# Caenorhabditis elegans mff-2 (Mitochondrial Fission Factor)

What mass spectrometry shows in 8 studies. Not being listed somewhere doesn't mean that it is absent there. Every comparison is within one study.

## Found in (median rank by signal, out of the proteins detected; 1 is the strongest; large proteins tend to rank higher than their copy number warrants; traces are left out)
• gonad	rank 1500 of 2700 (1 study)
• whole body	rank 2000 of 4900 (2 studies, 1600 to 2500)
• whole organism	rank 2200 of 4800 (2 studies, 2000 to 2500)
• whole animal	rank 3500 of 6000 (1 study)

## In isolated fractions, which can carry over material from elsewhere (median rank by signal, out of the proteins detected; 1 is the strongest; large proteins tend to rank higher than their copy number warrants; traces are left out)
• whole animal, polysomes	rank 860 of 2900 (1 study)

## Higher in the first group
• 1-day-old adult Caenorhabditis elegans wild-type worms; cisplatin (300 ug/ml, 6 h) vs untreated: 2.5x (n=4)